Staphylococcus aureus SAUSA300_1023 – 16S rRNA (Guanine(966)-N(2))-methyltransferase RsmD [A0A0H2XJR8]

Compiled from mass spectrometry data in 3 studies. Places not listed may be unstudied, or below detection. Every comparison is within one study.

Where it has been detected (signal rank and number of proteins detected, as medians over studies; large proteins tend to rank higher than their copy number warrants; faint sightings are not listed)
- cultured cells | #830 of 1900 (3 studies, 700 to 990)

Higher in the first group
- growth in milk vs growth on BHI — Staphylococcus aureus JE2 (MRSA) cultures grown on agar — 1.6-fold (n=5)
- growth in milk vs growth on bovine serum — Staphylococcus aureus JE2 (MRSA) cultures grown on agar — 1.9-fold (n=5)